Title: Rattus norvegicus Kgd4 (Alpha-ketoglutarate dehydrogenase subunit 4) [A0A8I5ZV77]

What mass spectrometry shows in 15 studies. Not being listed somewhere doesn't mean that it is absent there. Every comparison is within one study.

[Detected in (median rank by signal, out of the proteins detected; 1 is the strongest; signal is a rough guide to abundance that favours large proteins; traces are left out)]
  kidney tubules: rank 320 of 5900 (1 study)
  glomerulus: rank 410 of 6200 (1 study)
  cerebellar white matter: rank 460 of 4900 (1 study)
  kidney: rank 590 of 5100 (3 studies, 480 to 4000)
  cerebellum molecular layer: rank 620 of 5100 (1 study)
  atrial cardiomyocytes: rank 580 of 4400 (1 study)
  skeletal muscle: rank 770 of 3400 (1 study)
  bone marrow mesenchymal stromal cells: rank 1500 of 7300 (1 study)
  spinal cord: rank 1600 of 6700 (2 studies, 1600 to 1700)
  submandibular gland: rank 1400 of 4700 (1 study)
  INS-1E cells: rank 2500 of 10000 (1 study)
  liver: rank 1700 of 4700 (2 studies, 720 to 2600)
  visual cortex: rank 1200 of 1900 (1 study)
  testis: rank 1900 of 4400 (2 studies, 1700 to 2000)
  PC12 cells: rank 2300 of 3900 (1 study)
  lung: rank 3300 of 7600 (2 studies, 1800 to 4700)

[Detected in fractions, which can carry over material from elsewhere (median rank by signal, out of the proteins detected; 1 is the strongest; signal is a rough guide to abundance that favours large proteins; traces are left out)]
  INS-1E cells, membranes: rank 1200 of 9300 (1 study)

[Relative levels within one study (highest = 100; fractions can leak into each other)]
  kidney 100, skeletal muscle 54, lung 18, testis 17
  kidney 100, liver 62, brain 56, testis 22
  fractions of INS-1E cells: membranes 100, whole 40, nucleus 12, cytoplasm 1

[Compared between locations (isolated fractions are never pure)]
  defect callus with scaffold vs contralateral bone, diabetic rats, 21 days [femoral bone tissue of rats]: 2.5× higher (n=4)
  cytoplasm vs total lysate [Rattus norvegicus INS-1E cells]: 51× lower (n=3)
  membrane fraction vs total lysate [Rattus norvegicus INS-1E cells]: 2.1× higher (n=3)
  nucleus vs total lysate [Rattus norvegicus INS-1E cells]: 3.5× lower (n=3)
  kidney vs liver [Rattus norvegicus]: 1.5× higher (n=3)
  lung vs kidney [Rattus norvegicus]: 5.8× lower (n=4)
  leg muscle vs kidney [Rattus norvegicus]: 1.6× lower (n=4)
  testis vs kidney [Rattus norvegicus]: 5.8× lower (n=4)
  testis vs liver [Rattus norvegicus]: 2.7× lower (n=3)